rsmA (Ribosomal RNA small subunit methyltransferase A), Zymomonas mobilis

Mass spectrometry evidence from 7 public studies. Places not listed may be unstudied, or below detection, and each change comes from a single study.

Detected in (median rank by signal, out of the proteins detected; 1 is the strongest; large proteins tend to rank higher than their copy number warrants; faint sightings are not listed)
• cultured cells	no. 930 of 1500 (7 studies, 560 to 1000)

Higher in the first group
• cellobiose-adapted growth vs glucose growth — extracellular fraction (culture supernatant) of Zymomonas mobilis ZM4 expressing Caulobacter crescentus glycosyl hydrolase GH3 — 2.1x (n=3)
• sucrose-adapted growth vs glucose growth — extracellular fraction (culture supernatant) of Zymomonas mobilis ZM4 expressing Caulobacter crescentus glycosyl hydrolase GH3 — 2x (n=3)

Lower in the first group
• cellobiose-adapted growth vs glucose growth — cell pellets of Zymomonas mobilis ZM4 expressing Caulobacter crescentus glycosyl hydrolase GH3 — 1.5x (n=3)